== Ketol-acid reductoisomerase (NADP(+)) (ilvC), Zymomonas mobilis ==

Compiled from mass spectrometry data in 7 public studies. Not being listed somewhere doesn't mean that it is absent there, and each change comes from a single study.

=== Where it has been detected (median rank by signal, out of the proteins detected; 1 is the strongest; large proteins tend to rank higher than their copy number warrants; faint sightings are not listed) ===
cultured cells [rank 32 of 1500 (7 studies, 19 to 47)]

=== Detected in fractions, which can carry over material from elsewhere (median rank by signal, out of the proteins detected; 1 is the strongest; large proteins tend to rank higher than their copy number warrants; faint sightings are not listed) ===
cultured cells, culture medium [rank 33 of 1200 (1 study)]

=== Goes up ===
50% hydrolysate vs minimal medium [Zymomonas mobilis ZM4 cultures grown anaerobically]: 1.7-fold (n=3)
100% hydrolysate vs minimal medium [Zymomonas mobilis ZM4 cultures grown anaerobically]: 2.1-fold (n=3)

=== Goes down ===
cellobiose-adapted growth vs glucose growth [cell pellets of Zymomonas mobilis ZM4 expressing Caulobacter crescentus glycosyl hydrolase GH3]: 1.8-fold (n=3)
cellobiose-adapted growth vs glucose growth [extracellular fraction (culture supernatant) of Zymomonas mobilis ZM4 expressing Caulobacter crescentus glycosyl hydrolase GH3]: 3-fold (n=3)
aerobic vs anaerobic growth, rich medium, growth phase [Zymomonas mobilis ZM4 cells grown in rich medium with glucose]: 1.7-fold (n=3)
aerobic vs anaerobic growth, rich medium, stationary phase [Zymomonas mobilis ZM4 cells grown in rich medium with glucose]: 1.7-fold (n=3)
0.3 M ethanol vs untreated minimal medium [Zymomonas mobilis ZM4 cultures grown anaerobically]: 1.7-fold (n=3)
0.6 M ethanol vs untreated minimal medium [Zymomonas mobilis ZM4 cultures grown anaerobically]: 1.7-fold (n=3)
0.8 M ethanol vs untreated minimal medium [Zymomonas mobilis ZM4 cultures grown anaerobically]: 1.8-fold (n=3)
0.15 M isobutanol vs untreated minimal medium [Zymomonas mobilis ZM4 cultures grown anaerobically]: 1.6-fold (n=4)